# Rattus norvegicus Eci2 (Enoyl-CoA delta isomerase 2) [Q5XIC0]

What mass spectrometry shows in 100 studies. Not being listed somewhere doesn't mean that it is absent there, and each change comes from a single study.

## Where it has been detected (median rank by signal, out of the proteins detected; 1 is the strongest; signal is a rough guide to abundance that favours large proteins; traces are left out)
- left ventricle — #170 of 5400 (1 study)
- right ventricle — #170 of 3200 (2 studies, 160 to 170)
- heart ventricle — #180 of 2100 (1 study)
- heart left ventricle — #240 of 3300 (5 studies, 190 to 300)
- kidney tubules — #380 of 5900 (1 study)
- liver — #280 of 3000 (14 studies, middle half 210 to 320)
- right atrium — #390 of 5700 (1 study)
- prostate — #330 of 3900 (1 study)
- left atrium — #400 of 5600 (1 study)
- heart — #260 of 2100 (14 studies, middle half 170 to 340)
- primary hepatocytes — #280 of 2200 (1 study)
- kidney — #450 of 4000 (6 studies, 300 to 670)
- R28 cells — #480 of 4200 (1 study)
- cerebellar white matter — #540 of 4900 (1 study)
- ovary — #390 of 2400 (1 study)
- muscle — #300 of 1400 (1 study)
- cerebellum molecular layer — #660 of 5100 (1 study)
- glomerulus — #730 of 6200 (1 study)
- Sertoli cells — #690 of 4400 (1 study)
- cardiomyocytes — #620 of 3500 (4 studies, 370 to 820)
- submandibular gland — #860 of 4700 (1 study)
- atrial cardiomyocytes — #870 of 4400 (1 study)
- trigeminal ganglion — #1100 of 4800 (1 study)
- plantaris muscle — #530 of 1100 (1 study)
- NR8383 cells — #1200 of 6000 (1 study)
- skeletal muscle — #810 of 2600 (2 studies, 400 to 1200)
- medial prefrontal cortex — #1100 of 4500 (1 study)
- testis — #930 of 3000 (4 studies, 700 to 1600)
- spinal cord — #1300 of 5500 (4 studies, 920 to 1900)
- lateral septum — #1100 of 3800 (1 study)
- cardiomyocyte-neuron co-culture — #930 of 2500 (1 study)
- nucleus accumbens — #1600 of 5900 (2 studies, 1100 to 2000)
- lung — #1500 of 5100 (3 studies, 760 to 1600)
- thymus — #1300 of 3800 (1 study)
- cultured neuronal cells — #1700 of 6300 (1 study)
- spinal dorsal horn — #890 of 1700 (1 study)
- cortical neurons — #1500 of 4700 (1 study)
- spleen — #1100 of 2600 (1 study)
- cochlea — #1000 of 2000 (1 study)
- neurointermediate lobe of pituitary — #1900 of 7400 (2 studies, 1100 to 2800)
- INS-1E cells — #1800 of 6300 (2 studies, 1600 to 2000)
- bone marrow mesenchymal stromal cells — #2000 of 7300 (1 study)
- medial amygdala — #1600 of 4500 (1 study)
- brain — #1400 of 3200 (9 studies, middle half 1100 to 1500)
- INS-1 832/13 cells — #1500 of 3200 (1 study)
- frontal cortex — #2000 of 5800 (2 studies, 1200 to 2800)
- hippocampus — #1800 of 4600 (8 studies, middle half 1300 to 2300)
- cerebral cortex — #1700 of 3900 (1 study)
- colon — #1200 of 1800 (1 study)
- neocortex — #1600 of 3300 (1 study)
- cardiac fibroblasts — #1500 of 2800 (1 study)
- spermatocytes — #1900 of 4300 (1 study)
- oligodendrocyte precursor cells — #1800 of 3400 (1 study)
- INS-1 cells — #2100 of 5000 (1 study)
- PC12 cells — #2000 of 3700 (2 studies, 1300 to 2700)
- astrocytes — #2100 of 3700 (1 study)
- spermatids — #2400 of 4200 (1 study)
- primitive heart tube — #3200 of 7100 (1 study)
- RCS cells — #2300 of 3400 (1 study)
- heart primordium — #4100 of 7200 (1 study)

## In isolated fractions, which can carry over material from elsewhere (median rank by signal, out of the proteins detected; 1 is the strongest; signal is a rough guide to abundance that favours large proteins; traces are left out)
- right ventricle, mitochondria — #290 of 2500 (1 study)
- heart, mitochondria — #190 of 790 (1 study)
- frontal cortex, synaptosomes — #840 of 6700 (1 study)
- cardiomyocytes, membranes and myofilaments — #430 of 1500 (1 study)
- INS-1E cells, membranes — #1200 of 9300 (1 study)
- liver, microsomes — #1400 of 5400 (1 study)

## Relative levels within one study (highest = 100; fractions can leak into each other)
- left ventricle 100, right ventricle 94, right atrium 26, left atrium 18
- heart 100, liver 78, kidney 37, skeletal muscle 21, down to spleen 4
- kidney 100, skeletal muscle 35, testis 27, lung 26
- liver 100, kidney 54, testis 25, brain 23
- angiotumoroids 100, tumor cell spheroids 59, microvascular fragment spheroids 46
- fractions of INS-1E cells: membranes 100, whole 54, nucleus 17, cytoplasm 2

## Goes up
- angiotumoroid (tumor cells plus microvascular fragments) vs tumor cell spheroid [angiotumoroids of primary rat breast tumor cells co-cultured with adipose-derived microvascular fragments in low-attachment culture vs spheroids of primary rat breast tumor cells grown in low-attachment culture]: 1.6× (n=4)
- angiotumoroid (tumor cells plus microvascular fragments) vs microvascular fragment spheroid [angiotumoroids of primary rat breast tumor cells co-cultured with adipose-derived microvascular fragments in low-attachment culture vs spheroids of rat adipose-derived microvascular fragments grown in low-attachment culture]: 2.1× (n=4)
- 3 days of differentiation vs undifferentiated myoblasts [membrane-enriched fraction of rat L6 myoblast cell line differentiated into myotubes]: 1.3× (n=3)
- 7-day myotubes vs undifferentiated myoblasts [membrane-enriched fraction of rat L6 myoblast cell line differentiated into myotubes]: 1.8× (n=3)

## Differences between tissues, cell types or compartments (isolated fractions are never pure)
- brain vs liver [Rattus norvegicus]: 4× lower (n=3)
- cardiac fibroblasts vs cardiomyocytes [Rattus norvegicus]: 3.1× lower (n=3)
- cytoplasm vs total lysate [Rattus norvegicus INS-1E cells]: 42× lower (n=3)
- membrane fraction vs total lysate [Rattus norvegicus INS-1E cells]: 1.5× higher (n=3)
- nucleus vs total lysate [Rattus norvegicus INS-1E cells]: 3.3× lower (n=3)
- kidney vs lung [Rattus norvegicus]: 4.9× higher (n=8, technical repeats)
- kidney vs liver [Rattus norvegicus]: 1.9× lower (n=3)
- tubules vs glomeruli, after ex vivo perifusion [Rattus norvegicus]: 2.7× higher (n=3)
- left atrium vs left ventricle [heart tissue of rats]: 4.6× lower (n=3)
- liver vs brain [Rattus norvegicus]: 9.8× higher (n=8, technical repeats)
- lung vs kidney [Rattus norvegicus]: 4.1× lower (n=4)
- skeletal muscle vs liver, both fresh frozen [Rattus norvegicus]: 1.7× lower (n=4)
- right atrium vs right ventricle [heart tissue of rats]: 3.7× lower (n=3)
- skeletal muscle vs heart [Rattus norvegicus]: 4× lower (n=8, technical repeats)
- leg muscle vs kidney [Rattus norvegicus]: 2.6× lower (n=4)
- testis vs liver, both fresh frozen [Rattus norvegicus]: 4.7× lower (n=4)
- testis vs kidney [Rattus norvegicus]: 3.6× lower (n=4)
- testis vs liver [Rattus norvegicus]: 3.7× lower (n=3)